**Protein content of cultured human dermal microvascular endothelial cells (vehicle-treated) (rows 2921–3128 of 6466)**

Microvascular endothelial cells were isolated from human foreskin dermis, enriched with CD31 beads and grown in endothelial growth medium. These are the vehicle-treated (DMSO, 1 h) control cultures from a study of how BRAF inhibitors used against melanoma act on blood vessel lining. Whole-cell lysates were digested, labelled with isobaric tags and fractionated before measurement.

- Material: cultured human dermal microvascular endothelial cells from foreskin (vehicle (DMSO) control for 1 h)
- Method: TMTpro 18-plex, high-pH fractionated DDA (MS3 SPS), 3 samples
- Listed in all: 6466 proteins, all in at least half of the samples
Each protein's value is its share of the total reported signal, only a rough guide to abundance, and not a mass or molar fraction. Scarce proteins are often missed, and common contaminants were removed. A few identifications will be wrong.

| Gene | Protein id | Description | Abundance (ppm) |
| --- | --- | --- | --- |
| PSMB5 | P28074 | Proteasome subunit beta type-5 | 83 |
| LANCL1 | O43813 | Glutathione S-transferase LANCL1 | 83 |
| MTMR1 | Q13613 | Phosphatidylinositol-3-phosphate phosphatase MTMR1 | 83 |
| PCF11 | O94913 | Pre-mRNA cleavage complex 2 protein Pcf11 | 83 |
| THOC6 | Q86W42 | THO complex subunit 6 | 82 |
| UFM1 | P61960 | Ubiquitin-fold modifier 1 | 82 |
| RPE | Q96AT9 | Ribulose-phosphate 3-epimerase | 82 |
| CFDP1 | Q9UEE9 | Craniofacial development protein 1 | 82 |
| ANAPC1 | Q9H1A4 | Anaphase-promoting complex subunit 1 | 82 |
| SLC16A1 | P53985 | Monocarboxylate transporter 1 | 82 |
| NAGLU | P54802 | Alpha-N-acetylglucosaminidase | 82 |
| STX18 | Q9P2W9 | Syntaxin-18 | 82 |
| PPP1R8 | Q12972 | Nuclear inhibitor of protein phosphatase 1 | 82 |
| MTMR12 | Q9C0I1 | Myotubularin-related protein 12 | 82 |
| PPP1R10 | Q96QC0 | Serine/threonine-protein phosphatase 1 regulatory subunit 10 | 82 |
| ADIRF | Q15847 | Adipogenesis regulatory factor | 82 |
| RAB1B | Q9H0U4 | Ras-related protein Rab-1B | 82 |
| SEC13 | P55735 | Protein SEC13 homolog | 82 |
| LIN7C | Q9NUP9 | Protein lin-7 homolog C | 82 |
| TECR | Q9NZ01 | Very-long-chain enoyl-CoA reductase | 82 |
| GPR89B | P0CG08 | Golgi pH regulator B | 82 |
| PPP2R5E | Q16537 | Serine/threonine-protein phosphatase 2A 56 kDa regulatory subunit epsilon isoform | 82 |
| RHOT2 | Q8IXI1 | Mitochondrial Rho GTPase 2 | 82 |
| DCXR | Q7Z4W1 | L-xylulose reductase | 82 |
| MTMR2 | Q13614 | Phosphatidylinositol-3,5-bisphosphate 3-phosphatase MTMR2 | 82 |
| ACSL5 | Q9ULC5 | Long-chain-fatty-acid--CoA ligase 5 | 82 |
| CLCC1 | Q96S66 | Chloride channel CLIC-like protein 1 | 82 |
| OSTC | Q9NRP0 | Oligosaccharyltransferase complex subunit OSTC | 82 |
| QSOX1 | O00391 | Sulfhydryl oxidase 1 | 82 |
| ECSCR | Q19T08 | Endothelial cell-specific chemotaxis regulator | 81 |
| SPC25 | Q9HBM1 | Kinetochore protein Spc25 | 81 |
| CRYZL1 | O95825 | Quinone oxidoreductase-like protein 1 | 81 |
| PSMG1 | O95456 | Proteasome assembly chaperone 1 | 81 |
| SHC1 | P29353 | SHC-transforming protein 1 | 81 |
| LPCAT1 | Q8NF37 | Lysophosphatidylcholine acyltransferase 1 | 81 |
| HTRA1 | Q92743 | Serine protease HTRA1 | 81 |
| SSBP1 | Q04837 | Single-stranded DNA-binding protein, mitochondrial | 81 |
| COMMD7 | Q86VX2 | COMM domain-containing protein 7 | 81 |
| WIPF2 | Q8TF74 | WAS/WASL-interacting protein family member 2 | 81 |
| CHD1 | O14646 | Chromodomain-helicase-DNA-binding protein 1 | 81 |
| KIF15 | Q9NS87 | Kinesin-like protein KIF15 | 81 |
| MBD3 | O95983 | Methyl-CpG-binding domain protein 3 | 81 |
| DNAJC17 | Q9NVM6 | DnaJ homolog subfamily C member 17 | 81 |
| LIMCH1 | Q9UPQ0 | LIM and calponin homology domains-containing protein 1 | 81 |
| FASTKD2 | Q9NYY8 | FAST kinase domain-containing protein 2, mitochondrial | 81 |
| BCAS2 | O75934 | Pre-mRNA-splicing factor SPF27 | 81 |
| MAN1A2 | O60476 | Mannosyl-oligosaccharide 1,2-alpha-mannosidase IB | 81 |
| PRPF39 | Q86UA1 | Pre-mRNA-processing factor 39 | 81 |
| NAGA | P17050 | Alpha-N-acetylgalactosaminidase | 81 |
| ESF1 | Q9H501 | ESF1 homolog | 80 |
| DDX51 | Q8N8A6 | ATP-dependent RNA helicase DDX51 | 80 |
| RALGAPA2 | Q2PPJ7 | Ral GTPase-activating protein subunit alpha-2 | 80 |
| TTC1 | Q99614 | Tetratricopeptide repeat protein 1 | 80 |
| FUNDC2 | Q9BWH2 | FUN14 domain-containing protein 2 | 80 |
| TUT7 | Q5VYS8 | Terminal uridylyltransferase 7 | 80 |
| FES | P07332 | Tyrosine-protein kinase Fes/Fps | 80 |
| PSMD9 | O00233 | 26S proteasome non-ATPase regulatory subunit 9 | 80 |
| LIG1 | P18858 | DNA ligase 1 | 80 |
| PACSIN2 | Q9UNF0 | Protein kinase C and casein kinase substrate in neurons protein 2 | 80 |
| PPCS | Q9HAB8 | Phosphopantothenate--cysteine ligase | 80 |
| CLTA | P09496 | Clathrin light chain A | 80 |
| MPG | P29372 | DNA-3-methyladenine glycosylase | 80 |
| CACTIN | Q8WUQ7 | Splicing factor Cactin | 80 |
| DHCR7 | Q9UBM7 | 7-dehydrocholesterol reductase | 80 |
| UBXN4 | Q92575 | UBX domain-containing protein 4 | 80 |
| KHDRBS3 | O75525 | KH domain-containing, RNA-binding, signal transduction-associated protein 3 | 80 |
| ATP2B1 | P20020 | Plasma membrane calcium-transporting ATPase 1 | 80 |
| MROH1 | Q8NDA8 | Maestro heat-like repeat-containing protein family member 1 | 80 |
| RABGGTB | P53611 | Geranylgeranyl transferase type-2 subunit beta | 80 |
| TNFRSF10B | O14763 | Tumor necrosis factor receptor superfamily member 10B | 80 |
| MFAP1 | P55081 | Microfibrillar-associated protein 1 | 80 |
| ZNG1B | Q8IUF1 | Zinc-regulated GTPase metalloprotein activator 1B | 80 |
| NMNAT1 | Q9HAN9 | Nicotinamide/nicotinic acid mononucleotide adenylyltransferase 1 | 79 |
| HNRNPA0 | Q13151 | Heterogeneous nuclear ribonucleoprotein A0 | 79 |
| UQCC2 | Q9BRT2 | Ubiquinol-cytochrome c reductase complex assembly factor 2 | 79 |
| COG6 | Q9Y2V7 | Conserved oligomeric Golgi complex subunit 6 | 79 |
| CSNK1E | P49674 | Casein kinase I isoform epsilon | 79 |
| SNRPB2 | P08579 | U2 small nuclear ribonucleoprotein B'' | 79 |
| FCGRT | P55899 | IgG receptor FcRn large subunit p51 | 79 |
| TYMP | P19971 | Thymidine phosphorylase | 79 |
| NHSL2 | Q5HYW2 | NHS-like protein 2 | 79 |
| HMGN5 | P82970 | High mobility group nucleosome-binding domain-containing protein 5 | 79 |
| PRIM2 | P49643 | DNA primase large subunit | 79 |
| SMAD1 | Q15797 | Mothers against decapentaplegic homolog 1 | 79 |
| NAV1 | Q8NEY1 | Neuron navigator 1 | 79 |
| CD59 | P13987 | CD59 glycoprotein | 79 |
| MGLL | Q99685 | Monoglyceride lipase | 79 |
| FARP1 | Q9Y4F1 | FERM, ARHGEF and pleckstrin domain-containing protein 1 | 79 |
| NDC80 | O14777 | Kinetochore protein NDC80 homolog | 79 |
| PDCD6 | O75340 | Programmed cell death protein 6 | 79 |
| MRPS6 | P82932 | Small ribosomal subunit protein bS6m | 79 |
| NDUFA2 | O43678 | NADH dehydrogenase [ubiquinone] 1 alpha subcomplex subunit 2 | 79 |
| SF3B6 | Q9Y3B4 | Splicing factor 3B subunit 6 | 79 |
| SGTA | O43765 | Small glutamine-rich tetratricopeptide repeat-containing protein alpha | 79 |
| TMEM245 | Q9H330 | Transmembrane protein 245 | 79 |
| TIMMDC1 | Q9NPL8 | Complex I assembly factor TIMMDC1, mitochondrial | 79 |
| TSC22D4 | Q9Y3Q8 | TSC22 domain family protein 4 | 78 |
| NOL7 | Q9UMY1 | U3 small nucleolar RNA-associated protein NOL7 | 78 |
| TMCO1 | Q9UM00 | Calcium load-activated calcium channel | 78 |
| CBX3 | Q13185 | Chromobox protein homolog 3 | 78 |
| CLEC4M | Q9H2X3 | C-type lectin domain family 4 member M | 78 |
| ATP7B | P35670 | Copper-transporting ATPase 2 | 78 |
| ABCB8 | Q9NUT2 | Mitochondrial potassium channel ATP-binding subunit | 78 |
| ANO10 | Q9NW15 | Anoctamin-10 | 78 |
| NCAPH | Q15003 | Condensin complex subunit 2 | 78 |
| BAG5 | Q9UL15 | BAG family molecular chaperone regulator 5 | 78 |
| RAB5B | P61020 | Ras-related protein Rab-5B | 78 |
| ABHD16A | O95870 | Phosphatidylserine lipase ABHD16A | 78 |
| GSTT2B | P0CG30 | Glutathione S-transferase theta-2B | 78 |
| UTP3 | Q9NQZ2 | Something about silencing protein 10 | 78 |
| POLR3A | O14802 | DNA-directed RNA polymerase III subunit RPC1 | 78 |
| DICER1 | Q9UPY3 | Endoribonuclease Dicer | 78 |
| ABR | Q12979 | Active breakpoint cluster region-related protein | 78 |
| TPRKB | Q9Y3C4 | EKC/KEOPS complex subunit TPRKB | 78 |
| XRCC4 | Q13426 | DNA repair protein XRCC4 | 78 |
| SULF2 | Q8IWU5 | Extracellular sulfatase Sulf-2 | 78 |
| SHOC2 | Q9UQ13 | Leucine-rich repeat protein SHOC-2 | 78 |
| BPTF | Q12830 | Nucleosome-remodeling factor subunit BPTF | 77 |
| ABCC4 | O15439 | ATP-binding cassette sub-family C member 4 | 77 |
| INPP4A | Q96PE3 | Inositol polyphosphate-4-phosphatase type I A | 77 |
| LEMD3 | Q9Y2U8 | Inner nuclear membrane protein Man1 | 77 |
| SGSH | P51688 | N-sulphoglucosamine sulphohydrolase | 77 |
| PIGU | Q9H490 | GPI-anchor transamidase component PIGU | 77 |
| RTF2 | Q9BY42 | Replication termination factor 2 | 77 |
| EMC7 | Q9NPA0 | Endoplasmic reticulum membrane protein complex subunit 7 | 77 |
| DHCR24 | Q15392 | Delta(24)-sterol reductase | 77 |
| SMG8 | Q8ND04 | Nonsense-mediated mRNA decay factor SMG8 | 77 |
| QRICH1 | Q2TAL8 | Transcriptional regulator QRICH1 | 77 |
| CDIPT | O14735 | CDP-diacylglycerol--inositol 3-phosphatidyltransferase | 77 |
| DNAAF5 | Q86Y56 | Dynein axonemal assembly factor 5 | 77 |
| TIMM8B | Q9Y5J9 | Mitochondrial import inner membrane translocase subunit Tim8 B | 77 |
| ALDH1A3 | P47895 | Retinaldehyde dehydrogenase 3 | 77 |
| CARD6 | Q9BX69 | Caspase recruitment domain-containing protein 6 | 77 |
| TMEM65 | Q6PI78 | Transmembrane protein 65 | 77 |
| OTULIN | Q96BN8 | Ubiquitin thioesterase otulin | 77 |
| MRPL22 | Q9NWU5 | Large ribosomal subunit protein uL22m | 77 |
| DCK | P27707 | Deoxycytidine kinase | 77 |
| TRAF2 | Q12933 | TNF receptor-associated factor 2 | 77 |
| HLA-E | P13747 | HLA class I histocompatibility antigen, alpha chain E | 77 |
| TELO2 | Q9Y4R8 | Telomere length regulation protein TEL2 homolog | 77 |
| SLC25A10 | Q9UBX3 | Mitochondrial dicarboxylate carrier | 77 |
| DCAF8 | Q5TAQ9 | DDB1- and CUL4-associated factor 8 | 77 |
| EMC4 | Q5J8M3 | ER membrane protein complex subunit 4 | 76 |
| POLR1D | P0DPB6 | DNA-directed RNA polymerases I and III subunit RPAC2 | 76 |
| SMARCB1 | Q12824 | SWI/SNF-related matrix-associated actin-dependent regulator of chromatin subfamily B member 1 | 76 |
| RFC4 | P35249 | Replication factor C subunit 4 | 76 |
| CMBL | Q96DG6 | Carboxymethylenebutenolidase homolog | 76 |
| SPCS3 | P61009 | Signal peptidase complex subunit 3 | 76 |
| USP34 | Q70CQ2 | Ubiquitin carboxyl-terminal hydrolase 34 | 76 |
| CRYBG3 | Q68DQ2 | Very large A-kinase anchor protein | 76 |
| MED23 | Q9ULK4 | Mediator of RNA polymerase II transcription subunit 23 | 76 |
| DUSP23 | Q9BVJ7 | Dual specificity protein phosphatase 23 | 76 |
| NELFB | Q8WX92 | Negative elongation factor B | 76 |
| MINPP1 | Q9UNW1 | Multiple inositol polyphosphate phosphatase 1 | 76 |
| TEK | Q02763 | Angiopoietin-1 receptor | 76 |
| RAB22A | Q9UL26 | Ras-related protein Rab-22A | 76 |
| AHCYL1 | O43865 | S-adenosylhomocysteine hydrolase-like protein 1 | 76 |
| PNKP | Q96T60 | Bifunctional polynucleotide phosphatase/kinase | 76 |
| NUFIP2 | Q7Z417 | FMR1-interacting protein NUFIP2 | 76 |
| GMDS | O60547 | GDP-mannose 4,6 dehydratase | 76 |
| TAGLN | Q01995 | Transgelin | 76 |
| TRIM22 | Q8IYM9 | E3 ubiquitin-protein ligase TRIM22 | 75 |
| HNRNPH2 | P55795 | Heterogeneous nuclear ribonucleoprotein H2 | 75 |
| TRAPPC4 | Q9Y296 | Trafficking protein particle complex subunit 4 | 75 |
| UNC13B | O14795 | Protein unc-13 homolog B | 75 |
| BRAP | Q7Z569 | BRCA1-associated protein | 75 |
| CTSB | P07858 | Cathepsin B | 75 |
| CTSL | P07711 | Procathepsin L | 75 |
| MCC | P23508 | Colorectal mutant cancer protein | 75 |
| RFC5 | P40937 | Replication factor C subunit 5 | 75 |
| MRTFB | Q9ULH7 | Myocardin-related transcription factor B | 75 |
| APIP | Q96GX9 | Methylthioribulose-1-phosphate dehydratase | 75 |
| MYZAP | P0CAP1 | Myocardial zonula adherens protein | 75 |
| BIN3 | Q9NQY0 | Bridging integrator 3 | 75 |
| UBE2G1 | P62253 | Ubiquitin-conjugating enzyme E2 G1 | 75 |
| SRFBP1 | Q8NEF9 | Serum response factor-binding protein 1 | 75 |
| METTL26 | Q96S19 | Methyltransferase-like 26 | 74 |
| CERT1 | Q9Y5P4 | Ceramide transfer protein | 74 |
| ATP5MG | O75964 | ATP synthase F(0) complex subunit g, mitochondrial | 74 |
| CTCF | P49711 | Transcriptional repressor CTCF | 74 |
| MRPL14 | Q6P1L8 | Large ribosomal subunit protein uL14m | 74 |
| MAN2B2 | Q9Y2E5 | Epididymis-specific alpha-mannosidase | 74 |
| PRKAB1 | Q9Y478 | 5'-AMP-activated protein kinase subunit beta-1 | 74 |
| RMND5A | Q9H871 | E3 ubiquitin-protein transferase RMND5A | 74 |
| GOLPH3 | Q9H4A6 | Golgi phosphoprotein 3 | 74 |
| KPNA4 | O00629 | Importin subunit alpha-3 | 74 |
| PRXL2B | Q8TBF2 | Prostamide/prostaglandin F synthase | 74 |
| DDT | P30046 | D-dopachrome decarboxylase | 74 |
| IWS1 | Q96ST2 | Protein IWS1 homolog | 74 |
| LEMD2 | Q8NC56 | LEM domain-containing protein 2 | 74 |
| MAP7D1 | Q3KQU3 | MAP7 domain-containing protein 1 | 74 |
| CTSZ | Q9UBR2 | Cathepsin Z | 74 |
| SH3BGRL | O75368 | Adapter SH3BGRL | 74 |
| IRF2BP2 | Q7Z5L9 | Interferon regulatory factor 2-binding protein 2 | 74 |
| DGLUCY | Q7Z3D6 | D-glutamate cyclase, mitochondrial | 74 |
| EARS2 | Q5JPH6 | Nondiscriminating glutamyl-tRNA synthetase EARS2, mitochondrial | 73 |
| CSTB | P04080 | Cystatin-B | 73 |
| FNBP4 | Q8N3X1 | Formin-binding protein 4 | 73 |
| TCAF2 | A6NFQ2 | TRPM8 channel-associated factor 2 | 73 |
| GTF2B | Q00403 | Transcription initiation factor IIB | 73 |
| GTF2E2 | P29084 | Transcription initiation factor IIE subunit beta | 73 |
| ABCB6 | Q9NP58 | ATP-binding cassette sub-family B member 6 | 73 |
| CCDC12 | Q8WUD4 | Coiled-coil domain-containing protein 12 | 73 |
| DDX56 | Q9NY93 | Probable ATP-dependent RNA helicase DDX56 | 73 |
| NDUFB6 | O95139 | NADH dehydrogenase [ubiquinone] 1 beta subcomplex subunit 6 | 73 |
| UBE2Z | Q9H832 | Ubiquitin-conjugating enzyme E2 Z | 73 |
| GOSR2 | O14653 | Golgi SNAP receptor complex member 2 | 73 |
| TBCEL | Q5QJ74 | Tubulin-specific chaperone cofactor E-like protein | 73 |